## Plasmodium falciparum Deoxyribodipyrimidine photo-lyase (PF3D7_0513600)

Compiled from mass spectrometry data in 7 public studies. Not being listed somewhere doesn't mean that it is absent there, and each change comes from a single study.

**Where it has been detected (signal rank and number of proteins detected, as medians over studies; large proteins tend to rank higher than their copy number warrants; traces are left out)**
gametocytes: rank 180 of 4300 (1 study)
cultured cells: rank 390 of 3800 (2 studies, 180 to 600)
asexual blood stage (Plasmodium falciparum with Homo sapiens): rank 1000 of 5900 (1 study)
cultured cells (Plasmodium falciparum with Homo sapiens): rank 1700 of 2500 (1 study)

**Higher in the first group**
GID1 knockout vs wild type, in Plasmodium falciparum parasites in cultured human red blood cells, whole cell lysate: 1.7-fold (n=5)
GID2 knockout vs wild type, in Plasmodium falciparum parasites in cultured human red blood cells, whole cell lysate: 2-fold (n=5)

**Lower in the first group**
DPL deletion vs wild type, day 6, in Plasmodium falciparum IGP2 gametocytes in cultured human red blood cells: 16-fold (n=4)
DPL deletion vs wild type, day 9, in Plasmodium falciparum IGP2 gametocytes in cultured human red blood cells: 17-fold (n=4)
DPL deletion vs wild type, day 12, in Plasmodium falciparum IGP2 gametocytes in cultured human red blood cells: 14-fold (n=4)

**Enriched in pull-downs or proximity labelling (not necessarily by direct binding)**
Md1-TurboID with biotin vs untagged wild type, in streptavidin pull-downs from Plasmodium falciparum NF54 gametocytes: 2.7-fold (n=3)
SPM3-BirA*-GFP pull-down vs parental control pull-down, in streptavidin pull-downs from Plasmodium falciparum 3D7-iGP stage III gametocytes grown in human erythrocytes: 2.5-fold (n=3)
PfSAMS-GFP-BirA pull-down vs wild-type NF54 control pull-down, in streptavidin pull-downs from schizont-stage Plasmodium falciparum NF54 parasites cultured in human erythrocytes: 2-fold (n=3)